## Oryza sativa SUS3, Sucrose synthase 3

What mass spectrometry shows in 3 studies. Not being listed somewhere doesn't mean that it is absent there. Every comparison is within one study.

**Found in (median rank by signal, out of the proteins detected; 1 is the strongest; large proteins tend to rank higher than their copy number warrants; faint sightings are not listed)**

- seed: no. 360 of 6000 (1 study)
- leaf: no. 2600 of 4200 (2 studies, 120 to 5100)

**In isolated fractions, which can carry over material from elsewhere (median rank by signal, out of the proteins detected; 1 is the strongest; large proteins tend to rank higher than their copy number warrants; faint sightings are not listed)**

- mature grain, starch granules: no. 43 of 1200 (1 study)

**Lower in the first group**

- leaves of greenhouse-grown Oryza sativa cv. Nipponbare plants; Schizotetranychus oryzae infestation vs control: quantified only in Control (n=3)

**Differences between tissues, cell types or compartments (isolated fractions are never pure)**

- Oryza sativa; seed vs leaf: 28x higher (n=3)